Rattus norvegicus Nlgn2 (Neuroligin-2) [Q62888]

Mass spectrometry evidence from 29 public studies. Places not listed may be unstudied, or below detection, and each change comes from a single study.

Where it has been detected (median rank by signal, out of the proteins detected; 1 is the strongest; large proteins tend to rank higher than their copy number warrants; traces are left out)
• dorsal striatum | #24 of 66 (1 study)
• hypothalamus | #36 of 77 (1 study)
• prefrontal cortex | #33 of 64 (1 study)
• amygdala | #42 of 76 (1 study)
• INS-1E cells | #1300 of 10000 (1 study)
• cerebellum molecular layer | #930 of 5100 (1 study)
• medial prefrontal cortex | #1200 of 4500 (1 study)
• cerebellar white matter | #1400 of 4900 (1 study)
• medial amygdala | #1300 of 4500 (1 study)
• spinal cord | #1600 of 6200 (3 studies, 1000 to 1700)
• frontal cortex | #1600 of 5800 (2 studies, 1200 to 2000)
• spinal dorsal horn | #950 of 1700 (1 study)
• hippocampus | #1600 of 4800 (7 studies, 1000 to 2000)
• neocortex | #1600 of 3300 (1 study)
• nucleus accumbens | #1800 of 3700 (2 studies, 38 to 3500)
• brain | #1800 of 3300 (6 studies, 1400 to 1800)
• lateral septum | #2200 of 3800 (1 study)
• neurointermediate lobe of pituitary | #3300 of 7400 (2 studies, 3100 to 3500)
• cortical neurons | #3200 of 4700 (1 study)

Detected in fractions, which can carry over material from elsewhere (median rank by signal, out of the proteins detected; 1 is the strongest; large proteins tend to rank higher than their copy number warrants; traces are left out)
• INS-1E cells, nucleus | #740 of 9300 (1 study)
• INS-1E cells, membranes | #780 of 9300 (1 study)
• frontal cortex, synaptosomes | #980 of 6700 (1 study)

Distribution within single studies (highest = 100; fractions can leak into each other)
• fractions of INS-1E cells: nucleus 100, membranes 65, whole 34

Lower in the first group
• rat INS-1E insulinoma cells; thapsigargin 200 nM (24 h) vs untreated: 1.4-fold (n=2)

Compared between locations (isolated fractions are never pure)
• Rattus norvegicus INS-1E cells; nucleus vs total lysate: 2.8-fold higher (n=3)